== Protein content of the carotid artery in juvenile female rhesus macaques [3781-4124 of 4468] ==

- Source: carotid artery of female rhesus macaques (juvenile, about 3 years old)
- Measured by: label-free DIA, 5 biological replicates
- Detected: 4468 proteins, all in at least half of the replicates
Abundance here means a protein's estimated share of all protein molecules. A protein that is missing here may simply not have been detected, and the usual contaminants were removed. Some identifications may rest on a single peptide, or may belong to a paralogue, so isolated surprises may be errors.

Telomerase protein component 1 (TEP1) [F7GE58]: 2.9 ppm; Disintegrin and metalloproteinase domain-containing protein 17 (ADAM17) [A0A1D5Q458]: 2.9 ppm, found in 4 of 5; Small ribosomal subunit protein mS40 (EGK_14674) [G7MRF5]: 2.9 ppm, found in 3 of 5; E3 ubiquitin-protein ligase XIAP (EGK_20901) [G7NRC4]: 2.9 ppm, found in 3 of 5; Spectrin alpha chain, non-erythrocytic 1 (SPTAN1) [F7HLQ1]: 2.9 ppm, found in 4 of 5; H9YWU5: 2.9 ppm; A0A1D5QYR1: 2.9 ppm; Calpain-5 (CAPN5) [F7EDT3]: 2.9 ppm, found in 4 of 5; A0A1D5QFV6: 2.9 ppm, found in 3 of 5; RNA-binding protein 25 (RBM25) [F7C691]: 2.9 ppm; Di-N-acetylchitobiase (CTBS) [F6QZ27]: 2.9 ppm, found in 3 of 5; Ig-like domain-containing protein (EGK_21326) [G8F1K4]: 2.9 ppm, found in 3 of 5; (E3-independent) E2 ubiquitin-conjugating enzyme (UBE2O) [F7D5M6]: 2.9 ppm, found in 4 of 5; Striated muscle enriched protein kinase (SPEG) [F7ERP9]: 2.9 ppm; Constitutive coactivator of peroxisome proliferator-activated receptor gamma (FAM120B) [A0A1D5QFK4]: 2.9 ppm, found in 4 of 5; Trafficking protein particle complex subunit 5 (TRAPPC5) [G7NN93]: 2.9 ppm; A0A1D5QMP9: 2.9 ppm; Keratin, type I cytoskeletal 19 (KRT19) [F7A635]: 2.9 ppm, found in 3 of 5; U2 small nuclear RNA auxiliary factor 1 (U2AF1) [F7BT41]: 2.9 ppm; Kelch-like protein 22 (SCARF2) [F7HGC9]: 2.9 ppm; F7GUZ8: 2.9 ppm, found in 4 of 5; Coiled-coil domain containing 8 (EGK_10791) [G7NN07]: 2.9 ppm; COMM domain containing 8 (COMMD8) [A0A1D5Q369]: 2.9 ppm.
F6R928: 2.9 ppm; Mitochondrial inner membrane m-AAA protease component paraplegin (EGK_13124) [G7NQA0]: 2.9 ppm, found in 4 of 5; PTB-containing, cubilin and LRP1-interacting protein (PID1) [H9EM06]: 2.9 ppm; Leukocyte cell-derived chemotaxin-2 (LECT2) [F6VHJ2]: 2.9 ppm, found in 4 of 5; Disheveled-associated activator of morphogenesis 1 (DAAM1) [F7GYE9]: 2.9 ppm; Serine--tRNA ligase, mitochondrial (SARS2) [H9EXI9]: 2.9 ppm, found in 4 of 5; Protein O-mannosyl-transferase TMTC3 (TMTC3) [F6VRM2]: 2.9 ppm; Integrin beta (ITGB2) [F6QYS6]: 2.9 ppm; DnaJ homolog subfamily C member 9 (DNAJC9) [F6WGL3]: 2.9 ppm, found in 4 of 5; Myosin light chain 11 (MYL11) [F7EI96]: 2.8 ppm, found in 3 of 5; Mitotic deacetylase associated SANT domain protein (MIDEAS) [F7CEF7]: 2.8 ppm, found in 4 of 5; ANKH inorganic pyrophosphate transport regulator (ANKH) [F6T3T0]: 2.8 ppm; Letm1 RBD domain-containing protein (EGK_03648) [G7N6Z7]: 2.8 ppm, found in 4 of 5; Dihydropyrimidinase-related protein 5 (DPYSL5) [F6XU97]: 2.8 ppm, found in 3 of 5; Coagulation factor XIII B chain (F13B) [F6XAB8]: 2.8 ppm; DCN1-like protein (DCUN1D1) [A0A1D5R3Q5]: 2.8 ppm, found in 4 of 5; Torsin A interacting protein 2 (TOR1AIP2) [F7CN23]: 2.8 ppm, found in 4 of 5; Glycosylphosphatidylinositol anchor attachment 1 (GPAA1) [F6X2H5]: 2.8 ppm, found in 3 of 5; peptidylprolyl isomerase (FKBP15) [F7HLN9]: 2.8 ppm; A0A1D5R7L4: 2.8 ppm, found in 3 of 5; Apolipoprotein M (APOM) [F7CSV4]: 2.8 ppm, found in 3 of 5; Superkiller complex protein 2 (SKIC2) [A0A1D5Q9D5]: 2.8 ppm; A0A1D5QDG4: 2.8 ppm.
Protein phosphatase 1H (EGK_03872) [G7N7I6]: 2.8 ppm; NAD-capped RNA hydrolase NUDT12 (NUDT12) [F7H9P5]: 2.8 ppm, found in 4 of 5; Exocyst complex component 5 (EXOC5) [A0A1D5RH76]: 2.8 ppm; CCR4-NOT transcription complex subunit 9 (PLCD4) [F6U8W4]: 2.8 ppm; F6Q574: 2.8 ppm, found in 3 of 5; Alpha-galactosidase (GLA) [F7BGG3]: 2.8 ppm; N-acetylgalactosamine-6-sulfatase (GALNS) [F7DJ55]: 2.8 ppm; Arachidonate--CoA ligase (SLC27A4) [G7NFS5]: 2.8 ppm; Tumor protein p73 (TP73) [F7GVM5]: 2.8 ppm; A0A1D5Q6Q8: 2.8 ppm, found in 4 of 5; SEC24 homolog A, COPII coat complex component (SEC24A) [F7C397]: 2.8 ppm, found in 3 of 5; Ig-like domain-containing protein (EGK_02841) [G7N3D0]: 2.8 ppm; Tumor protein p53 binding protein 2 (TP53BP2) [F6TIN7]: 2.8 ppm, found in 4 of 5; Centrosomal protein of 170 kDa (CEP170) [F6R8X3]: 2.8 ppm, found in 4 of 5; Exostosin-like 2 (EXTL2) [A0A1D5QAP5]: 2.8 ppm; F7GKC7: 2.8 ppm, found in 3 of 5; Lipase (LIPA) [F7EC56]: 2.8 ppm; Probable E3 ubiquitin-protein ligase HERC4 (HERC4) [F6R788]: 2.8 ppm; Integrin alpha-IIb (ITGA2B) [F7E7I7]: 2.8 ppm; Extracellular matrix protein 2 (EGK_07906) [G7NF19]: 2.8 ppm; Signal transducer and activator of transcription (STAT2) [A0A1D5RB61]: 2.7 ppm; A0A1D5R9R3: 2.7 ppm; Alpha-1,3/1,6-mannosyltransferase ALG2 (ALG2) [A0A1D5Q4X5]: 2.7 ppm, found in 4 of 5.
COMM domain containing 4 (LOC712324) [A0A1D5QNJ5]: 2.7 ppm, found in 4 of 5; Actin binding LIM protein family member 2 (ABLIM2) [A0A1D5RFI2]: 2.7 ppm; Histone deacetylase (EGK_20633) [A0A1D5QWF8]: 2.7 ppm, found in 4 of 5; non-specific serine/threonine protein kinase (AKT2) [F6QE96]: 2.7 ppm; F7HHU3: 2.7 ppm, found in 4 of 5; Musashi RNA binding protein 2 (MSI2) [F6WWK2]: 2.7 ppm; BAG family molecular chaperone regulator 5 (BAG5) [F6PND4]: 2.7 ppm, found in 4 of 5; A0A1D5QKU6: 2.7 ppm, found in 3 of 5; Citramalyl-CoA lyase, mitochondrial (CLYBL) [F7ETT5]: 2.7 ppm, found in 4 of 5; A0A1D5QGJ6: 2.7 ppm, found in 4 of 5; A0A1D5R515: 2.7 ppm, found in 3 of 5; Clustered mitochondria protein homolog (CLUH) [A0A1D5QEG3]: 2.7 ppm; Protein-glucosylgalactosylhydroxylysine glucosidase (PGGHG) [A0A1D5Q064]: 2.7 ppm, found in 4 of 5; Ribosomal protein S6 kinase (RPS6KA3) [A0A1D5QWW8]: 2.7 ppm; DCC-interacting protein 13-beta (APPL2) [H9EUV7]: 2.7 ppm; PTPRF interacting protein alpha 1 (PPFIA1) [A0A1D5QRP1]: 2.7 ppm; Family with sequence similarity 127, member A (FAM127A) [H9G1F9]: 2.7 ppm; NPC intracellular cholesterol transporter 1 (NPC1) [A0A1D5Q618]: 2.7 ppm, found in 4 of 5; Ubiquitin carboxyl-terminal hydrolase (USP4) [F6Q281]: 2.7 ppm, found in 4 of 5; Matrix remodeling-associated protein 8 (MXRA8) [A0A1D5QVZ9]: 2.7 ppm, found in 3 of 5; Protein diaphanous homolog 1 (DIAPH1) [F6S188]: 2.7 ppm; H/ACA ribonucleoprotein complex subunit DKC1 (DKC1) [A0A1D5REQ8]: 2.7 ppm, found in 4 of 5; NME/NM23 family member 7 (NME7) [A0A1D5Q4C4]: 2.7 ppm, found in 4 of 5.
Carboxypeptidase (SCPEP1) [H9F6X6]: 2.7 ppm, found in 4 of 5; A0A1D5QSN9: 2.7 ppm, found in 3 of 5; Signal peptide, CUB and EGF-like domain-containing protein 3 (SCUBE3) [F7HI44]: 2.7 ppm, found in 3 of 5; A0A1D5R7J8: 2.7 ppm; A0A1D5QKY0: 2.7 ppm, found in 3 of 5; protein-tyrosine-phosphatase (PTPN18) [F6ZZ47]: 2.7 ppm, found in 4 of 5; F6WHG3: 2.7 ppm, found in 4 of 5; A0A1D5Q131: 2.7 ppm, found in 4 of 5; A0A1D5QNG0: 2.7 ppm, found in 4 of 5; F6REZ4: 2.7 ppm; F7DTM2: 2.7 ppm, found in 4 of 5; Guanine nucleotide exchange factor MSS4 (RABIF) [F6TLX9]: 2.7 ppm; Ribokinase (RBKS) [F7BAI3]: 2.7 ppm; A0A1D5R120: 2.7 ppm, found in 4 of 5; Protein YIPF (YIPF5) [F7HEG6]: 2.6 ppm, found in 3 of 5; Coronin (CORO7) [A0A1D5QPC7]: 2.6 ppm; N-acetylserotonin O-methyltransferase-like protein isoform 1 (ASMTL) [I2CYX1]: 2.6 ppm; Amyloid-beta A4 protein (APP) [A0A1D5R7X6]: 2.6 ppm, found in 4 of 5; V-type proton ATPase subunit a (EGK_05914) [G7NBV8]: 2.6 ppm, found in 4 of 5; F7G345: 2.6 ppm, found in 4 of 5; A0A1D5RGR6: 2.6 ppm, found in 4 of 5; F7GRE0: 2.6 ppm, found in 4 of 5; Large ribosomal subunit protein uL23m (MRPL23) [A0A1D5RH64]: 2.6 ppm, found in 3 of 5.
A0A1D5QZN6: 2.6 ppm, found in 3 of 5; A0A1D5R7Q3: 2.6 ppm, found in 4 of 5; Unc-13 homolog B (UNC13B) [A0A1D5QDA2]: 2.6 ppm; small monomeric GTPase (RAC2) [H9ZBW4]: 2.6 ppm, found in 4 of 5; DNA repair protein RAD50 (RAD50) [A0A1D5QY99]: 2.6 ppm; Broad substrate specificity ATP-binding cassette transporter ABCG2 (A9UKW2): 2.6 ppm; Aldehyde dehydrogenase (ALDH3B1) [A0A1D5QTX0]: 2.6 ppm; A0A1D5RHY7: 2.6 ppm, found in 3 of 5; MHC class II protein (Mamu-DPA1) [A0A0M7B5U2]: 2.6 ppm; F7C0H2: 2.6 ppm, found in 3 of 5; ArfGAP with GTPase domain, ankyrin repeat and PH domain 3 (AGAP3) [A0A1D5QGG8]: 2.6 ppm, found in 4 of 5; Phosphoacetylglucosamine mutase (PGM3) [F7FDZ2]: 2.6 ppm; Cytochrome c oxidase assembly factor 5 (C2orf64) [H9FV01]: 2.6 ppm; 5'-nucleotidase domain-containing protein 1 (NT5DC1) [F7G2B7]: 2.6 ppm, found in 3 of 5; GTP-binding protein 1 (GTPBP1) [A0A1D5REG1]: 2.6 ppm; F-BAR domain only protein 2 (FCHO2) [F6Q426]: 2.5 ppm; LIM zinc-binding domain-containing protein (EGK_03638) [G7N6Y9]: 2.5 ppm, found in 4 of 5; Coronin (CORO2B) [A0A1D5QB73]: 2.5 ppm, found in 4 of 5; Cohesin subunit SA (EGK_20902) [G7NRC5]: 2.5 ppm; Tyrosine-protein kinase receptor UFO (AXL) [A0A1D5Q330]: 2.5 ppm, found in 3 of 5; A0A1D5Q3Z5: 2.5 ppm; UBA domain containing 1 (UBAC1) [F7C939]: 2.5 ppm, found in 4 of 5; RAB11-binding protein RELCH (RELCH) [F6WEJ9]: 2.5 ppm, found in 4 of 5.
Mannan-binding lectin serine protease 1 (MASP1) [A0A1D5QPY1]: 2.5 ppm; F7HSA4: 2.5 ppm; Poly [ADP-ribose] polymerase (PARP4) [A0A1D5R6M9]: 2.5 ppm; Prefoldin subunit 1 (PFDN1) [F7FK57]: 2.5 ppm, found in 4 of 5; A0A1D5Q845: 2.5 ppm, found in 4 of 5; Ig-like domain-containing protein (LOC114677644) [A0A1D5Q7R3]: 2.5 ppm, found in 4 of 5; Vacuolar protein sorting 13 homolog A (VPS13A) [F7AQS2]: 2.5 ppm; Thioredoxin domain-containing protein 9 (TXNDC9) [F6YEB0]: 2.5 ppm; RNA polymerase-associated protein RTF1 homolog (RTF1) [F6SCU9]: 2.5 ppm, found in 4 of 5; Large ribosomal subunit protein bL28m (MRPL28) [F6Y8S5]: 2.5 ppm, found in 3 of 5; Calcium load-activated calcium channel (TMCO1) [H9YVU9]: 2.5 ppm, found in 3 of 5; A0A1D5QZC0: 2.5 ppm; A0A1D5QAY6: 2.5 ppm; Podocalyxin (PODXL) [F7HPD4]: 2.5 ppm, found in 4 of 5; Immunoglobulin V-set domain-containing protein (F7A308): 2.5 ppm, found in 4 of 5; Aminopeptidase (ENPEP) [F7GTW9]: 2.5 ppm, found in 4 of 5; F6YRM1: 2.5 ppm, found in 4 of 5; Transforming growth factor beta (TGFB1) [F7HCV5]: 2.5 ppm; Reticulophagy regulator family member 2 (RETREG2) [F6RA11]: 2.5 ppm, found in 3 of 5; Ubiquilin-4 (UBQLN4) [F6R260]: 2.5 ppm, found in 3 of 5; F6Z9D7: 2.5 ppm; Ras-related and estrogen-regulated growth inhibitor (RERG) [F7BP34]: 2.5 ppm, found in 3 of 5; Ankyrin repeat and MYND domain-containing protein 2 (ANKMY2) [A0A1D5QWV8]: 2.5 ppm.
Replication factor C subunit 4 (RFC4) [F6S9R5]: 2.5 ppm, found in 4 of 5; COMM domain containing 9 (COMMD9) [A0A1D5QYI2]: 2.5 ppm, found in 3 of 5; Arsenite methyltransferase (AS3MT) [A0A1D5R6R2]: 2.5 ppm; Sphingolipid delta(4)-desaturase DES1 (DEGS1) [F6PPX9]: 2.5 ppm, found in 3 of 5; PAT complex subunit CCDC47 (CCDC47) [F7AHG4]: 2.5 ppm, found in 4 of 5; Interferon gamma inducible protein 16 (IFI16) [F7HER7]: 2.5 ppm, found in 4 of 5; A0A1D5Q209: 2.5 ppm, found in 4 of 5; HEXIM P-TEFb complex subunit 1 (HEXIM1) [F7BGX2]: 2.5 ppm, found in 3 of 5; L-fucose kinase (FCSK) [F7EJR2]: 2.5 ppm; Protein MON2 homolog (MON2) [A0A1D5Q9D6]: 2.5 ppm; F6U2S2: 2.5 ppm, found in 4 of 5; Peroxisomal targeting signal 1 receptor (PEX5) [F6YWE9]: 2.4 ppm; VPS35 endosomal protein-sorting factor-like (VPS35L) [A0A1D5QJC8]: 2.4 ppm; A0A1D5QFW4: 2.4 ppm, found in 4 of 5; Large ribosomal subunit protein mL38 (MRPL38) [A0A1D5R4W9]: 2.4 ppm, found in 4 of 5; A0A1D5RAA7: 2.4 ppm; F6Z7B1: 2.4 ppm; F6WRA7: 2.4 ppm, found in 3 of 5; Threonine synthase-like 1 (THNSL1) [F7H191]: 2.4 ppm, found in 4 of 5; Ran-binding protein 3 (RANBP3) [F7HI87]: 2.4 ppm; Chordin like 1 (CHRDL1) [F6W0P3]: 2.4 ppm, found in 4 of 5; A0A1D5R4B0: 2.4 ppm; A0A1D5RAM7: 2.4 ppm.
Ribosome-recycling factor, mitochondrial (MRRF) [F6S9D7]: 2.4 ppm, found in 3 of 5; Required for meiotic nuclear division 1 homolog (RMND1) [F7H660]: 2.4 ppm, found in 4 of 5; MICAL like 2 (MICALL2) [F7E845]: 2.4 ppm; Solute carrier family 43 member 1 (SLC43A1) [F7GD02]: 2.4 ppm, found in 3 of 5; Interferon-induced, double-stranded RNA-activated protein kinase (EIF2AK2) [A0A1D5QPP2]: 2.4 ppm; Cathepsin F (CTSF) [F7HER0]: 2.4 ppm, found in 3 of 5; Transcription factor JunD (JUND) [A0A1D5R6J9]: 2.4 ppm; A0A1D5Q629: 2.4 ppm; A0A1D5QWW6: 2.4 ppm; GTP-binding protein (REM1) [G7N556]: 2.4 ppm, found in 4 of 5; Tudor-interacting repair regulator protein (NUDT16L1) [H9F8E1]: 2.4 ppm, found in 3 of 5; U4/U6 small nuclear ribonucleoprotein Prp31 (PRPF31) [F6X6X6]: 2.4 ppm, found in 4 of 5; Translocating chain-associated membrane protein (TRAM1) [F7GCV4]: 2.4 ppm; CLIP-associating protein 1 (CLASP2) [A0A1D5QPZ1]: 2.4 ppm; F7E345: 2.4 ppm; F7F069: 2.4 ppm, found in 4 of 5; Hepatocyte growth factor-like protein (EGK_11631) [G7ML90]: 2.4 ppm, found in 4 of 5; Serine incorporator 3 (SERINC3) [F6S622]: 2.4 ppm, found in 3 of 5; Mediator of RNA polymerase II transcription subunit 30 (MED30) [A0A1D5R5X4]: 2.4 ppm, found in 4 of 5; Nesprin-3 (SYNE3) [A0A1D5QJN6]: 2.4 ppm, found in 3 of 5; G protein-coupled receptor kinase (GRK5) [F6Q976]: 2.4 ppm, found in 4 of 5; Malonate--CoA ligase ACSF3, mitochondrial (ACSF3) [A0A1D5R2V4]: 2.3 ppm, found in 4 of 5; F7HQM6: 2.3 ppm.
Coiled-coil domain containing 97 (CCDC97) [G7NLI9]: 2.3 ppm, found in 3 of 5; Tetraspanin (CD82) [G7NDI8]: 2.3 ppm; R3H domain and coiled-coil containing 1 (R3HCC1) [A0A1D5RCD5]: 2.3 ppm; F6T381: 2.3 ppm; Sugar phosphate phosphatase (ARMT1) [F7H620]: 2.3 ppm; WASH complex subunit 4 (WASHC4) [F6YM62]: 2.3 ppm; 2-methoxy-6-polyprenyl-1,4-benzoquinol methylase, mitochondrial (COQ5) [G7N5Z1]: 2.3 ppm, found in 3 of 5; Chromobox 5 (CBX5) [F7C841]: 2.3 ppm, found in 3 of 5; A0A1D5R645: 2.3 ppm, found in 3 of 5; Protein-L-isoaspartate O-methyltransferase domain-containing protein 1 (PCMTD1) [F7EGP9]: 2.3 ppm, found in 4 of 5; Argininosuccinate synthase (ASS1) [H9ESN2]: 2.3 ppm; Tripartite motif-containing protein 26 (TRIM26) [F7GW09]: 2.3 ppm, found in 3 of 5; Homeobox protein Meis3 isoform 2 (MEIS3) [I2CUQ5]: 2.3 ppm, found in 4 of 5; ATP-dependent RNA helicase DDX50 (DDX50) [A0A1D5QBU0]: 2.3 ppm, found in 3 of 5; Spermidine/spermine N1-acetyltransferase family member 2 (SAT2) [A0A1D5QQY9]: 2.3 ppm, found in 3 of 5; V-type proton ATPase subunit D (ATP6V1D) [F7EFE2]: 2.3 ppm, found in 4 of 5; non-specific serine/threonine protein kinase (TAOK1) [H9ENH7]: 2.3 ppm, found in 4 of 5; LisH domain-containing protein ARMC9 (ARMC9) [G7N951]: 2.3 ppm; Inositol polyphosphate 5-phosphatase OCRL (OCRL) [F7EWX0]: 2.3 ppm, found in 4 of 5; Anamorsin (CIAPIN1) [G7NPU5]: 2.3 ppm, found in 3 of 5; NF-kappa-B inhibitor-interacting Ras-like protein 2 (NKIRAS2) [F7BYD9]: 2.3 ppm, found in 3 of 5; GRIP1 associated protein 1 (GRIPAP1) [G7NR85]: 2.3 ppm, found in 4 of 5; Phosphatidylinositol 3,4,5-trisphosphate 5-phosphatase 2 (INPPL1) [H9F5V6]: 2.3 ppm, found in 4 of 5.
A0A1D5RAY5: 2.3 ppm; Immunglobulin light chain variable region (A0A0H4LFP5): 2.3 ppm, found in 3 of 5; A0A1D5R6B6: 2.3 ppm, found in 3 of 5; Matrix AAA peptidase interacting protein 1 (MAIP1) [G7N8L6]: 2.3 ppm, found in 4 of 5; A0A1D5Q4Q2: 2.3 ppm, found in 4 of 5; Prolyl endopeptidase (PREPL) [F6ZSA4]: 2.3 ppm, found in 4 of 5; Integrin alpha FG-GAP repeat containing 1 (ITFG1) [F6RCT6]: 2.3 ppm, found in 3 of 5; long-chain-fatty-acid--CoA ligase (ACSL4) [F6Z9U8]: 2.3 ppm, found in 3 of 5; Nesprin-2 (EGK_18277) [G7MY99]: 2.3 ppm; Frataxin, mitochondrial (EGK_07760) [G7NGA0]: 2.3 ppm, found in 3 of 5; Protein phosphatase 6 regulatory subunit 3 (PPP6R3) [A0A1D5QT84]: 2.3 ppm; SR-related CTD associated factor 4 (SCAF4) [A0A1D5Q668]: 2.3 ppm, found in 4 of 5; Stonin-2 (STON2) [F7H5J4]: 2.3 ppm, found in 4 of 5; F6ZWZ7: 2.3 ppm, found in 3 of 5; Sialin (SLC17A5) [G7MPQ9]: 2.3 ppm; Nondiscriminating glutamyl-tRNA synthetase EARS2, mitochondrial (EARS2) [F6R4X7]: 2.2 ppm, found in 4 of 5; Phospholipid-transporting ATPase (ATP9A) [H9F9T8]: 2.2 ppm, found in 4 of 5; Alpha-catulin (CTNNAL1) [F6YZM1]: 2.2 ppm; Oxysterol-binding protein (OSBPL8) [A0A1D5R0T7]: 2.2 ppm; F6XGF4: 2.2 ppm, found in 3 of 5; Lymphocyte specific protein 1 (LSP1) [A0A1D5QLA7]: 2.2 ppm, found in 4 of 5; A0A1D5QD33: 2.2 ppm, found in 4 of 5; G7MZX0: 2.2 ppm, found in 3 of 5.
DNA-directed RNA polymerase subunit (POLR2A) [A0A1D5RJ13]: 2.2 ppm; Acetyl-coenzyme A transporter 1 (SLC33A1) [G7MJG2]: 2.2 ppm, found in 3 of 5; Outer mitochondrial transmembrane helix translocase (ATAD1) [A0A1D5R0U6]: 2.2 ppm; mRNA (2'-O-methyladenosine-N(6)-)-methyltransferase (EGK_02338) [G7N4N0]: 2.2 ppm, found in 4 of 5; 2'-5' oligoadenylate synthase (OAS1) [A0A0K0N465]: 2.2 ppm, found in 3 of 5; Serine/threonine-protein phosphatase 2A 56 kDa regulatory subunit (PPP2R5C) [A0A1D5QEW6]: 2.2 ppm; A0A1D5QKQ0: 2.2 ppm; THO complex subunit 2 (THOC2) [A0A1D5RAR1]: 2.2 ppm, found in 4 of 5; Protein THEM6 (EGK_19313) [G7N072]: 2.2 ppm, found in 4 of 5; C-type lectin CD209L2 (CD209L2) [F7ABX8]: 2.2 ppm, found in 4 of 5; Pleckstrin homology domain containing A5 (PLEKHA5) [A0A1D5R657]: 2.2 ppm, found in 4 of 5; Serine/threonine-protein kinase (PRKD1) [A0A1D5QQ16]: 2.2 ppm; A0A1D5Q9Q0: 2.2 ppm; Conserved oligomeric Golgi complex subunit 5 (COG5) [F6Q4U6]: 2.2 ppm, found in 3 of 5; Deoxyribonuclease-2-alpha (EGK_10180) [G7NLB9]: 2.2 ppm, found in 4 of 5; Peroxidasin (PXDN) [A0A1D5RL77]: 2.2 ppm, found in 3 of 5; Rho GTPase activating protein 6 (ARHGAP6) [F7CG72]: 2.2 ppm, found in 3 of 5; A0A1D5QRP8: 2.2 ppm; Reticulophagy regulator family member 3 (RETREG3) [A0A1D5R964]: 2.2 ppm, found in 3 of 5; Phosphorylase b kinase regulatory subunit (PHKB) [F6RC36]: 2.2 ppm, found in 4 of 5; Exo/endonuclease G (EXOG) [A0A1D5QPB2]: 2.2 ppm, found in 4 of 5; A0A1D5RA31: 2.2 ppm, found in 4 of 5; E3 ubiquitin-protein ligase (HECTD1) [H9FSK0]: 2.1 ppm.
Mitochondrial intermediate peptidase (MIPEP) [A0A1D5R1X3]: 2.1 ppm, found in 3 of 5; F7GSN5: 2.1 ppm, found in 4 of 5; tRNA methyltransferase 10 homolog C (TRMT10C) [F7EUC5]: 2.1 ppm, found in 4 of 5; Myosin-7 (LOC100428939) [A0A1D5QVF5]: 2.1 ppm, found in 3 of 5; Transmembrane p24 trafficking protein 1 (TMED1) [F7GWE0]: 2.1 ppm, found in 3 of 5; Multimerin-2 (MMRN2) [F7H4X6]: 2.1 ppm, found in 4 of 5; WD repeat-containing protein 48 (WDR48) [F6TZL8]: 2.1 ppm, found in 3 of 5; Ubiquitin-like protein 5 (UBL5) [H9YVU4]: 2.1 ppm; Nucleoporin 205 (NUP205) [A0A1D5Q852]: 2.1 ppm; Cysteine protease (ATG4B) [A0A1D5QWY6]: 2.1 ppm, found in 3 of 5; F7HF51: 2.1 ppm; A0A1D5Q8L9: 2.1 ppm, found in 4 of 5; Serine/threonine-protein kinase TAO3 (EGK_04242) [G7N5S1]: 2.1 ppm; Mitochondrial GTPase 1 (PAOX) [F7HGI4]: 2.1 ppm, found in 4 of 5; Bifunctional lysine-specific demethylase and histidyl-hydroxylase (RIOX1) [F6YUZ8]: 2.1 ppm, found in 4 of 5; F6VTE1: 2.1 ppm, found in 3 of 5; Microtubule associated scaffold protein 2 (MTUS2) [F7F4A1]: 2.1 ppm, found in 4 of 5; Oxysterol-binding protein (OSBPL11) [F7H2Z4]: 2.1 ppm, found in 4 of 5; Large ribosomal subunit protein mL53 (MRPL53) [G7NAE4]: 2.1 ppm, found in 4 of 5; Neurofibromin (NF1) [A0A1D5QDG6]: 2.1 ppm, found in 3 of 5; Caspase-1 (LOC706971) [A0A1D5QEN6]: 2.1 ppm, found in 4 of 5; 5', 3'-nucleotidase, cytosolic (NT5C) [A0A1D5RHJ0]: 2.1 ppm, found in 3 of 5; Nuclear receptor interacting protein 2 (NRIP2) [A0A1D5RGW8]: 2.1 ppm, found in 3 of 5.
A0A1D5QFQ1: 2.1 ppm, found in 3 of 5; Nuclear factor 1 (NFIC) [A0A1D5RF27]: 2.1 ppm; SAM and SH3 domain-containing protein 1 (SASH1) [A0A1D5Q9M6]: 2.1 ppm; Transcription initiation factor IIB (GTF2B) [F7HU28]: 2.1 ppm, found in 3 of 5; DDHD domain containing 2 (DDHD2) [G7MZ47]: 2.1 ppm; Plakophilin 4 (PKP4) [F6PTU9]: 2.1 ppm; Diphosphomevalonate decarboxylase (MVD) [F7D4H8]: 2.1 ppm, found in 3 of 5; CYFIP related Rac1 interactor B (CYRIB) [F6YP94]: 2.1 ppm; SRCR domain-containing protein (EGK_03315) [G7N5V8]: 2.1 ppm, found in 3 of 5; A0A1D5QJY6: 2 ppm, found in 3 of 5; plus-end-directed kinesin ATPase (KIF1A) [H9EU45]: 2 ppm, found in 4 of 5; MAF bZIP transcription factor F (MAFF) [A0A1D5QFZ7]: 2 ppm, found in 4 of 5; Mitochondrial import inner membrane translocase subunit TIM23 (TIMM23) [F7A0I0]: 2 ppm, found in 3 of 5; Multifunctional fusion protein (FGF1) [F7E243]: 2 ppm, found in 3 of 5; SNARE-associated protein Snapin (SNAPIN) [F7HGD6]: 2 ppm, found in 3 of 5; A0A1D5QDD6: 2 ppm, found in 4 of 5; REST corepressor 3 (RCOR3) [A0A1D5R2W6]: 2 ppm, found in 3 of 5; receptor protein-tyrosine kinase (FIP1L1) [A0A1D5RL75]: 2 ppm, found in 4 of 5; AP complex subunit sigma (AP4S1) [A0A1D5QTQ6]: 2 ppm, found in 3 of 5; Low density lipoprotein receptor adapter protein 1 (EGK_00396) [G7MHP8]: 2 ppm; Protein FAM160B1 isoform a (FAM160B1) [H9ESE8]: 2 ppm, found in 4 of 5; Phosphatidylinositol-4,5-bisphosphate 4-phosphatase (TMEM55B) [F6T137]: 2 ppm, found in 3 of 5; Inhibitor of nuclear factor kappa-B kinase-interacting protein (EGK_04088) [G7N580]: 2 ppm, found in 4 of 5.
triacylglycerol lipase (EGK_05833) [G7NBJ3]: 2 ppm, found in 3 of 5; Dynein axonemal assembly factor 3 (DNAAF3) [A0A1D5QEX0]: 2 ppm, found in 4 of 5; E3 ubiquitin-protein ligase RNF213 (RNF213) [A0A1D5Q1N5]: 2 ppm; F6WIE8: 2 ppm, found in 3 of 5; Alpha-mannosidase (MAN2A1) [F7EHM7]: 2 ppm; Splicing factor 45 (RBM17) [F6UDK4]: 2 ppm, found in 4 of 5; Hexose-6-phosphate dehydrogenase/glucose 1-dehydrogenase (H6PD) [A0A1D5QL44]: 2 ppm, found in 4 of 5; Cartilage-associated protein (CRTAP) [F7DE29]: 2 ppm, found in 3 of 5; Echinoderm microtubule-associated protein-like 3 (EML3) [H9FSH0]: 2 ppm, found in 3 of 5; Eukaryotic translation initiation factor 4E binding protein 3 (EIF4EBP3) [F6ZH85]: 2 ppm, found in 4 of 5; Carboxypeptidase (CTSA) [A0A1D5QXD6]: 2 ppm; A0A1D5QLK0: 2 ppm, found in 3 of 5; Glycerophosphocholine cholinephosphodiesterase ENPP6 (ENPP6) [F7AIZ5]: 2 ppm, found in 4 of 5; DNA-directed RNA polymerase subunit (POLR2G) [A0A1D5R0T0]: 2 ppm; Survival of motor neuron-related-splicing factor 30 (SMNDC1) [F7CVM3]: 2 ppm; A0A1D5Q6R3: 2 ppm, found in 3 of 5; Receptor-type tyrosine-protein phosphatase C (PTPRC) [A0A1D5Q7H1]: 2 ppm; Protein PALS1 (EGK_18301) [G7MYB8]: 2 ppm, found in 4 of 5; Endoplasmic reticulum metallopeptidase 1 (ERMP1) [F7G2I9]: 2 ppm, found in 4 of 5; Lysyl oxidase homolog (EGK_05478) [G7NAF2]: 2 ppm, found in 3 of 5; Trafficking protein particle complex subunit 8 (TRAPPC8) [F7DHT0]: 2 ppm, found in 4 of 5; F7H529: 1.9 ppm, found in 3 of 5.